Lipid transferase CIDEC (CIDEC) in Homo sapiens [Q96AQ7]

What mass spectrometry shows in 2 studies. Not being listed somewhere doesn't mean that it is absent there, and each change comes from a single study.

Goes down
10 µM TBBPA vs DMSO (8 days) — in vitro differentiated human SGBS adipocytes — 9× (n=4)
10 µM TCBPA vs DMSO (8 days) — in vitro differentiated human SGBS adipocytes — 2.2× (n=4)
reconditioning with whole blood vs decellularized — tissue-engineered human veins — 1.4× (n=15)